PF3D7_1367600 Ribosome biogenesis protein MRT4, putative in Plasmodium falciparum [Q8ID32]

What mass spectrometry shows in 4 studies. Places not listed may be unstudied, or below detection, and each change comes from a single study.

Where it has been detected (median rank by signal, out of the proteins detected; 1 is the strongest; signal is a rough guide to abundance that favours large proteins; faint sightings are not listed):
asexual blood stage (Plasmodium falciparum with Homo sapiens) | rank 620 of 5900 (1 study)
gametocytes | rank 850 of 4300 (1 study)
cultured cells | rank 1400 of 3800 (2 studies, 600 to 2200)
cultured cells (Plasmodium falciparum with Homo sapiens) | rank 1500 of 2500 (1 study)